Glyceraldehyde-3-phosphate dehydrogenase (GAPDH), Macaca fascicularis [A0A0A7KUP9]

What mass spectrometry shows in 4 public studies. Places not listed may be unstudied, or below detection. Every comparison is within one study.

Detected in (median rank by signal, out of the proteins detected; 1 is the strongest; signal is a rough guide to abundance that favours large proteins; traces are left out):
cerebral cortex | #5 of 5300 (1 study)
spinal cord | #9 of 5200 (1 study)
liver | #40 of 4300 (1 study)
sperm | #110 of 1500 (1 study)
cerebrospinal fluid | #240 of 640 (1 study)